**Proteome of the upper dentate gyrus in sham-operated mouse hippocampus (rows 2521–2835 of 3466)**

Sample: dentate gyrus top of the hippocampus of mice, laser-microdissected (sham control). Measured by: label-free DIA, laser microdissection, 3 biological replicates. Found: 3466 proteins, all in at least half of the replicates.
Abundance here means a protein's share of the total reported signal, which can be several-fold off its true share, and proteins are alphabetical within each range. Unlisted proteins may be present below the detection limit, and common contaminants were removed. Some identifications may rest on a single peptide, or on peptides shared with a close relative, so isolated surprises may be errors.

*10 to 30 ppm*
Gene name	Protein id	Description
Aacs	Q9D2R0	Acetoacetyl-CoA synthetase
Aamdc	Q8R0P4	Mth938 domain-containing protein
Abce1	P61222	ATP-binding cassette sub-family E member 1
Acaa1a	Q921H8	3-ketoacyl-CoA thiolase A, peroxisomal
Acsl3	Q9CZW4	Fatty acid CoA ligase Acsl3
Acsl4	Q9QUJ7	Long-chain-fatty-acid--CoA ligase 4
Acss1	Q99NB1	Acetyl-coenzyme A synthetase 2-like, mitochondrial
Adck1	Q9D0L4	AarF domain-containing protein kinase 1
Adcy5	P84309	Adenylate cyclase type 5
Adprs	Q8CG72	ADP-ribosylhydrolase ARH3
Aff3	P51827	AF4/FMR2 family member 3
Agfg2	Q80WC7	Arf-GAP domain and FG repeat-containing protein 2
Agk	Q9ESW4	Acylglycerol kinase, mitochondrial
Ago3	Q8CJF9	Protein argonaute-3
Aldh18a1	Q9Z110	Delta-1-pyrroline-5-carboxylate synthase
Ap3m1	Q9JKC8	AP-3 complex subunit mu-1
Arfgap2	Q99K28	ADP-ribosylation factor GTPase-activating protein 2
Arfip1	G5E8V9	Arfaptin-1
Arhgap21	Q6DFV3	Rho GTPase-activating protein 21
Arhgap35	Q91YM2	Rho GTPase-activating protein 35
Arhgef12	Q8R4H2	Rho guanine nucleotide exchange factor 12
Arhgef17	Q80U35	Rho guanine nucleotide exchange factor 17
Arl6ip1	Q9JKW0	ADP-ribosylation factor-like protein 6-interacting protein 1
Armc8	Q9DBR3	Armadillo repeat-containing protein 8
Arpc1b	Q9WV32	Actin-related protein 2/3 complex subunit 1B
Atat1	Q8K341	Alpha-tubulin N-acetyltransferase 1
Atp13a1	Q9EPE9	Endoplasmic reticulum transmembrane helix translocase
Atp2b4	Q6Q477	Plasma membrane calcium-transporting ATPase 4
Atrn	Q9WU60	Attractin
Atxn2l	Q7TQH0	Ataxin-2-like protein
Babam1	Q3UI43	BRISC and BRCA1-A complex member 1
Bcas3	Q8CCN5	BCAS3 microtubule associated cell migration factor
Bcl11b	Q99PV8	B-cell lymphoma/leukemia 11B
Becn1	O88597	Beclin-1
Brox	Q8K2Q7	BRO1 domain-containing protein BROX
C1qtnf4	Q8R066	Complement C1q tumor necrosis factor-related protein 4
C9orf72	Q6DFW0	Guanine nucleotide exchange factor C9orf72 homolog
Ca7	Q9ERQ8	Carbonic anhydrase 7
Cacnb3	P54285	Voltage-dependent L-type calcium channel subunit beta-3
Cadm1	Q8R5M8	Cell adhesion molecule 1
Camk1	Q91YS8	Calcium/calmodulin-dependent protein kinase type 1
Capn5	O08688	Calpain-5
Cbx1	P83917	Chromobox protein homolog 1
Ccdc177	Q3UHB8	Coiled-coil domain-containing protein 177
Ccdc92	Q8VDN4	Coiled-coil domain-containing protein 92
Ccdc93	Q7TQK5	Coiled-coil domain-containing protein 93
Cd82	P40237	CD82 antigen
Cdc37	Q61081	Hsp90 co-chaperone Cdc37
Cdip1	Q9DB75	Cell death-inducing p53-target protein 1
Celsr2	Q9R0M0	Cadherin EGF LAG seven-pass G-type receptor 2
Cert1	Q9EQG9	Ceramide transfer protein
Cetn1/Cetn2	P41209	Centrin-1
Cfdp1	O88271	Craniofacial development protein 1
Cherp	Q8CGZ0	Calcium homeostasis endoplasmic reticulum protein
Chgb	P16014	Secretogranin-1
Chid1	Q922Q9	Chitinase domain-containing protein 1
Chkb	O55229	Choline/ethanolamine kinase
Chrm1	P12657	Muscarinic acetylcholine receptor M1
Cirbp	P60824	Cold-inducible RNA-binding protein
Clcn3	P51791	H(+)/Cl(-) exchange transporter 3
Clcn6	O35454	H(+)/Cl(-) exchange transporter 6
Cldnd1	Q9CQX5	Claudin domain-containing protein 1
Cmtr1	Q9DBC3	Cap-specific mRNA (nucleoside-2'-O-)-methyltransferase 1
Cnn3	Q9DAW9	Calponin-3
Cnnm3	Q32NY4	Metal transporter CNNM3
Commd3	Q63829	COMM domain-containing protein 3
Cpox	P36552	Oxygen-dependent coproporphyrinogen-III oxidase, mitochondrial
Cpped1	Q8BFS6	Serine/threonine-protein phosphatase CPPED1
Cpt2	P52825	Carnitine O-palmitoyltransferase 2, mitochondrial
Csnk1g1	Q8BTH8	Casein kinase I isoform gamma-1
Ctnna1	P26231	Catenin alpha-1
Cuedc2	Q9CXX9	CUE domain-containing protein 2
Cul4b	A2A432	Cullin-4B
Dap3	Q9ER88	Small ribosomal subunit protein mS29
Dcc	P70211	Netrin receptor DCC
Dctn4	Q8CBY8	Dynactin subunit 4
Dcun1d1	Q9QZ73	DCN1-like protein 1
Ddah2	Q99LD8	Putative hydrolase DDAH2
Ddx19a	Q61655	ATP-dependent RNA helicase DDX19A
Dgke	Q9R1C6	Diacylglycerol kinase epsilon
Dhdh	Q9DBB8	Trans-1,2-dihydrobenzene-1,2-diol dehydrogenase
Dmd	P11531	Dystrophin
Dnajb2	Q9QYI5	DnaJ homolog subfamily B member 2
Dnajb4	Q9D832	DnaJ homolog subfamily B member 4
Dusp28	Q8BTR5	Dual specificity phosphatase 28
Eci1	P42125	Enoyl-CoA delta isomerase 1, mitochondrial
Ecsit	Q9QZH6	Evolutionarily conserved signaling intermediate in Toll pathway, mitochondrial
Eif2b4	Q61749	Translation initiation factor eIF2B subunit delta
Elavl4	Q61701	ELAV-like protein 4
Elp2	Q91WG4	Elongator complex protein 2
Emc6	Q9CQW0	ER membrane protein complex subunit 6
Eps15	P42567	Epidermal growth factor receptor substrate 15
Ewsr1	Q61545	RNA-binding protein EWS
Fam168a	Q8BGZ2	Protein FAM168A
Fbll1	Q80WS3	RNA 2'-O-methyltransferase FBLL1
Fbxo22	Q78JE5	F-box only protein 22
Fermt2	Q8CIB5	Fermitin family homolog 2
Fn3k	Q9ER35	Fructosamine-3-kinase
Fundc2	Q9D6K8	FUN14 domain-containing protein 2
Gabra5	Q8BHJ7	Gamma-aminobutyric acid receptor subunit alpha-5
Gfpt1	P47856	Glutamine--fructose-6-phosphate aminotransferase [isomerizing] 1
Gipc1	Q9Z0G0	PDZ domain-containing protein GIPC1
Gldc	Q91W43	Glycine dehydrogenase (decarboxylating), mitochondrial
Glipr2	Q9CYL5	Golgi-associated plant pathogenesis-related protein 1
Gnal	Q8CGK7	Guanine nucleotide-binding protein G(olf) subunit alpha
Gng13	Q9JMF3	Guanine nucleotide-binding protein G(I)/G(S)/G(O) subunit gamma-13
Gpc5	Q8CAL5	Glypican-5
Gprc5b	Q923Z0	G-protein coupled receptor family C group 5 member B
Gripap1	Q8VD04	GRIP1-associated protein 1
Gtf2i	Q9ESZ8	General transcription factor II-I
Hars2	Q99KK9	Histidine--tRNA ligase, mitochondrial
Hbb-b1	P02088	Hemoglobin subunit beta-1
Hcfc1	Q61191	Host cell factor 1
Hdac2	P70288	Histone deacetylase 2
Hectd1	Q69ZR2	E3 ubiquitin-protein ligase HECTD1
Hectd3	Q3U487	E3 ubiquitin-protein ligase HECTD3
Hmgcs1	Q8JZK9	Hydroxymethylglutaryl-CoA synthase, cytoplasmic
Hmox2	O70252	Heme oxygenase 2
Hnrnpul1	Q8VDM6	Heterogeneous nuclear ribonucleoprotein U-like protein 1
Hsdl2	Q2TPA8	Hydroxysteroid dehydrogenase-like protein 2
Hspb1	P14602	Heat shock protein beta-1
Ilf3	Q9Z1X4	Interleukin enhancer-binding factor 3
Ipo11	Q8K2V6	Importin-11
Ipo9	Q91YE6	Importin-9
Iqsec3	Q3TES0	IQ motif and SEC7 domain-containing protein 3
Isca1	Q9D924	Iron-sulfur cluster assembly 1 homolog, mitochondrial
Isoc2a	P85094	Isochorismatase domain-containing protein 2A
Itm2b	O89051	Integral membrane protein 2B
Itpa	Q9D892	Inosine triphosphate pyrophosphatase
Jpt1	P97825	Jupiter microtubule associated homolog 1
Katnal1	Q8K0T4	Katanin p60 ATPase-containing subunit A-like 1
Kctd21/Kctd1	Q3URF8	BTB/POZ domain-containing protein KCTD21
Kif3b	Q61771	Kinesin-like protein KIF3B
Kif5b	Q61768	Kinesin-1 heavy chain
Klhl22	Q99JN2	Kelch-like protein 22
Lactb2	Q99KR3	Endoribonuclease LACTB2
Lamp5	Q9D387	Lysosome-associated membrane glycoprotein 5
Lamtor1	Q9CQ22	Ragulator complex protein LAMTOR1
Lamtor3	O88653	Ragulator complex protein LAMTOR3
Larp1	Q6ZQ58	La-related protein 1
Lars2	Q8VDC0	Probable leucine--tRNA ligase, mitochondrial
Lcp1	Q61233	Plastin-2
Limch1	Q3UH68	LIM and calponin homology domains-containing protein 1
Llgl1	Q80Y17	Lethal(2) giant larvae protein homolog 1
Lrfn1	Q2WF71	Leucine-rich repeat and fibronectin type III domain-containing protein 1
Lsm2	O35900	U6 snRNA-associated Sm-like protein LSm2
Luc7l	Q9CYI4	Putative RNA-binding protein Luc7-like 1
Lyrm7	Q9DA03	Complex III assembly factor LYRM7
Man2c1	Q91W89	Alpha-mannosidase 2C1
Mast3	Q3U214	Microtubule-associated serine/threonine-protein kinase 3
Mbtps1	Q9WTZ2	Membrane-bound transcription factor site-1 protease
Mccc2	Q3ULD5	Methylcrotonoyl-CoA carboxylase beta chain, mitochondrial
Mcee	Q9D1I5	Methylmalonyl-CoA epimerase, mitochondrial
Metap1	Q8BP48	Methionine aminopeptidase 1
Mief1	Q8BGV8	Mitochondrial dynamics protein MID51
Mpc2	Q9D023	Mitochondrial pyruvate carrier 2
Mrpl19	Q9D338	Large ribosomal subunit protein bL19m
Mrpl2	Q9D773	Large ribosomal subunit protein uL2m
Mrpl23	O35972	Large ribosomal subunit protein uL23m
Mrpl38	Q8K2M0	Large ribosomal subunit protein mL38
Mrpl50	Q8VDT9	Large ribosomal subunit protein mL50
Mrpl53	Q9D1H8	Large ribosomal subunit protein mL53
Mrps18b	Q99N84	Small ribosomal subunit protein mS40
Mrps9	Q9D7N3	Small ribosomal subunit protein uS9m
Mrs2	Q5NCE8	Magnesium transporter MRS2 homolog, mitochondrial
Mt2	P02798	Metallothionein-2
Mtmr1	Q9Z2C4	Phosphatidylinositol-3-phosphate phosphatase MTMR1
Mtmr7	Q9Z2C9	Phosphatidylinositol-3-phosphate phosphatase MTMR7
Mtrex	Q9CZU3	Exosome RNA helicase MTR4
Mvb12b	Q6KAU4	Multivesicular body subunit 12B
Myo1d	Q5SYD0	Unconventional myosin-Id
Naa20	P61600	N-alpha-acetyltransferase 20
Naa35	Q6PHQ8	N-alpha-acetyltransferase 35, NatC auxiliary subunit
Naa50	Q6PGB6	N-alpha-acetyltransferase 50
Naaa	Q9D7V9	N-acylethanolamine-hydrolyzing acid amidase
Nae1	Q8VBW6	NEDD8-activating enzyme E1 regulatory subunit
Ndrg1	Q62433	Protein NDRG1
Necap2	Q9D1J1	Adaptin ear-binding coat-associated protein 2
Nrbp1	Q99J45	Nuclear receptor-binding protein
Nrbp2	Q91V36	Nuclear receptor-binding protein 2
Nt5c1a	A3KFX0	Cytosolic 5'-nucleotidase 1A
Nt5c3a	Q9D020	Cytosolic 5'-nucleotidase 3A
Nup93	Q8BJ71	Nuclear pore complex protein Nup93
Ocrl	Q6NVF0	Inositol polyphosphate 5-phosphatase OCRL
Ogfr	Q99PG2	Opioid growth factor receptor
Ogfrl1	Q8VE52	Opioid growth factor receptor-like protein 1
Opa3	Q505D7	Optic atrophy 3 protein homolog
Osbp	Q3B7Z2	Oxysterol-binding protein 1
Osbpl2	Q8BX94	Oxysterol-binding protein-related protein 2
Osgep	Q8BWU5	tRNA N6-adenosine threonylcarbamoyltransferase
Pdap1	Q3UHX2	28 kDa heat- and acid-stable phosphoprotein
Pde4a	O89084	3',5'-cyclic-AMP phosphodiesterase 4A
Pdia4	P08003	Protein disulfide-isomerase A4
Pex5	O09012	Peroxisomal targeting signal 1 receptor
Pfkfb2	P70265	6-phosphofructo-2-kinase/fructose-2,6-bisphosphatase 2
Pgs1	Q8BHF7	CDP-diacylglycerol--glycerol-3-phosphate 3-phosphatidyltransferase, mitochondrial
Pigs	Q6PD26	GPI-anchor transamidase component PIGS
Pik3r4	Q8VD65	Phosphoinositide 3-kinase regulatory subunit 4
Plcl2	Q8K394	Inactive phospholipase C-like protein 2
Plgrkt	Q9D3P8	Plasminogen receptor (KT)
Plpp4	Q0VBU9	Phospholipid phosphatase 4
Plxna1	P70206	Plexin-A1
Plxna2	P70207	Plexin-A2
Plxnb2	B2RXS4	Plexin-B2
Pmpca	Q9DC61	Mitochondrial-processing peptidase subunit alpha
Pnn	O35691	Pinin
Ppil1	Q9D0W5	Peptidyl-prolyl cis-trans isomerase-like 1
Ppm1l	Q8BHN0	Protein phosphatase 1L
Ppp1r1b	Q60829	Protein phosphatase 1 regulatory subunit 1B
Ppp2r5a	Q6PD03	Serine/threonine-protein phosphatase 2A 56 kDa regulatory subunit alpha isoform
Ppp4r4	Q8C0Y0	Serine/threonine-protein phosphatase 4 regulatory subunit 4
Pptc7	Q6NVE9	Protein phosphatase PTC7 homolog
Prex1	Q69ZK0	Phosphatidylinositol 3,4,5-trisphosphate-dependent Rac exchanger 1 protein
Prkaa1	Q5EG47	5'-AMP-activated protein kinase catalytic subunit alpha-1
Prpf31	Q8CCF0	U4/U6 small nuclear ribonucleoprotein Prp31
Prrc2a	Q7TSC1	Protein PRRC2A
Psmg2	Q9EST4	Proteasome assembly chaperone 2
Pum1	Q80U78	Pumilio homolog 1
Pvalb	P32848	Parvalbumin alpha
Rab15	Q8K386	Ras-related protein Rab-15
Rab30	Q923S9	Ras-related protein Rab-30
Rab33b	O35963	Ras-related protein Rab-33B
Rabep1	O35551	Rab GTPase-binding effector protein 1
Rabgef1	Q9JM13	Rab5 GDP/GTP exchange factor
Rap1gap2	Q5SVL6	Rap1 GTPase-activating protein 2
Rapgefl1	Q68EF8	Rap guanine nucleotide exchange factor-like 1
Rbbp9	O88851	Serine hydrolase RBBP9
Rbfox2/Rbfox1	Q8BP71	RNA binding protein fox-1 homolog 2
Rbm4/Rbm4b	Q8C7Q4	RNA-binding protein 4
Reps1	O54916	RalBP1-associated Eps domain-containing protein 1
Rftn2	Q8CHX7	Raftlin-2
RO60	O08848	RNA-binding protein Ro60
Rraga	Q80X95	Ras-related GTP-binding protein A
Rrbp1	Q99PL5	Ribosome-binding protein 1
Rwdd1	Q9CQK7	RWD domain-containing protein 1
Rwdd4	Q9CPR1	RWD domain-containing protein 4
Scamp3	O35609	Secretory carrier-associated membrane protein 3
Scrg1	O88745	Scrapie-responsive protein 1
Sdhd	Q9CXV1	Succinate dehydrogenase [ubiquinone] cytochrome b small subunit, mitochondrial
Sec23ip	Q6NZC7	SEC23-interacting protein
Selenow	P63300	Selenoprotein W
Sema4b	Q62179	Semaphorin-4B
Setd7	Q8VHL1	Histone-lysine N-methyltransferase SETD7
Sf1	Q64213	Splicing factor 1
Sidt1	Q6AXF6	SID1 transmembrane family member 1
Slc12a9	Q99MR3	Solute carrier family 12 member 9
Slc22a23	Q3UHH2	Solute carrier family 22 member 23
Slc25a20	Q9Z2Z6	Mitochondrial carnitine/acylcarnitine carrier protein
Slc25a51	Q5HZI9	Mitochondrial nicotinamide adenine dinucleotide transporter SLC25A51
Slc27a1	Q60714	Long-chain fatty acid transport protein 1
Slc30a9	Q5IRJ6	Proton-coupled zinc antiporter SLC30A9, mitochondrial
Slc39a12	Q5FWH7	Zinc transporter ZIP12
Slc6a9	P28571	Sodium- and chloride-dependent glycine transporter 1
Sltm	Q8CH25	SAFB-like transcription modulator
Smad3	Q8BUN5	Mothers against decapentaplegic homolog 3
Smarce1	O54941	SWI/SNF-related matrix-associated actin-dependent regulator of chromatin subfamily E member 1
Snrpc	Q62241	U1 small nuclear ribonucleoprotein C
Snw1	Q9CSN1	SNW domain-containing protein 1
Snx1	Q9WV80	Sorting nexin-1
Snx30	Q8CE50	Sorting nexin-30
Snx6	Q6P8X1	Sorting nexin-6
Sorl1	O88307	Sortilin-related receptor
Sparcl1	P70663	SPARC-like protein 1
Specc1	Q5SXY1	Cytospin-B
Spire1	Q52KF3	Protein spire homolog 1
Spryd4	Q91WK1	SPRY domain-containing protein 4
Sra1	Q80VJ2	Steroid receptor RNA activator 1
Srp54	P14576	Signal recognition particle subunit SRP54
Srp68	Q8BMA6	Signal recognition particle subunit SRP68
Ssrp1	Q08943	FACT complex subunit SSRP1
Suclg2	Q9Z2I8	Succinate--CoA ligase [GDP-forming] subunit beta, mitochondrial
Sugp2	Q8CH09	SURP and G-patch domain-containing protein 2
Supv3l1	Q80YD1	ATP-dependent RNA helicase SUPV3L1, mitochondrial
Syn3	Q8JZP2	Synapsin-3
Syt7	Q9R0N7	Synaptotagmin-7
Tamalin	Q9JJA9	General receptor for phosphoinositides 1-associated scaffold protein
Taok2	Q6ZQ29	Serine/threonine-protein kinase TAO2
Tapt1	Q4VBD2	Transmembrane anterior posterior transformation protein 1
Tdrkh	Q80VL1	Tudor and KH domain-containing protein
Tenm4	Q3UHK6	Teneurin-4
Thnsl1	Q8BH55	Threonine synthase-like 1
Thrap3	Q569Z6	Thyroid hormone receptor-associated protein 3
Timm44	O35857	Mitochondrial import inner membrane translocase subunit TIM44
Tjp1	P39447	Tight junction protein 1
Tm9sf2	P58021	Transmembrane 9 superfamily member 2
Tmem132d	Q76HP3	Transmembrane protein 132D
Tmem258	P61166	Dolichyl-diphosphooligosaccharide--protein glycosyltransferase subunit TMEM258
Tmub1	Q9JMG3	Transmembrane and ubiquitin-like domain-containing protein 1
Tnpo3	Q6P2B1	Transportin-3
Top3b	Q9Z321	DNA topoisomerase 3-beta-1
Tpd52l2	Q9CYZ2	Tumor protein D54
Tppp3	Q9CRB6	Tubulin polymerization-promoting protein family member 3
Ttc9	Q3V038	Tetratricopeptide repeat protein 9A
Tubb6	Q922F4	Tubulin beta-6 chain
Tubgcp2	Q921G8	Gamma-tubulin complex component 2
Txndc9	Q9CQ79	Thioredoxin domain-containing protein 9
U2af1l4	Q8BGJ9	Splicing factor U2AF 26 kDa subunit
Uap1	Q91YN5	UDP-N-acetylhexosamine pyrophosphorylase
Uap1l1	Q3TW96	UDP-N-acetylhexosamine pyrophosphorylase-like protein 1
Ube3c	Q80U95	Ubiquitin-protein ligase E3C
Ufd1	P70362	Ubiquitin recognition factor in ER-associated degradation protein 1
Ufl1	Q8CCJ3	E3 UFM1-protein ligase 1
Usp11	Q99K46	Ubiquitin carboxyl-terminal hydrolase 11
Usp47	Q8BY87	Ubiquitin carboxyl-terminal hydrolase 47
Vipas39	Q8BGQ1	Spermatogenesis-defective protein 39 homolog
Vps18	Q8R307	Vacuolar protein sorting-associated protein 18 homolog
Vti1b	O88384	Vesicle transport through interaction with t-SNAREs homolog 1B
Vwa1	Q8R2Z5	von Willebrand factor A domain-containing protein 1
Vwa5a	Q99KC8	von Willebrand factor A domain-containing protein 5A
Wdfy1	E9Q4P1	WD repeat and FYVE domain-containing protein 1
Wdr18	Q4VBE8	WD repeat-containing protein 18
Wdr26	Q8C6G8	WD repeat-containing protein 26
Wdr77	Q99J09	Methylosome protein WDR77
Xkr4	Q5GH67	XK-related protein 4
Znf512	Q69Z99	Zinc finger protein 512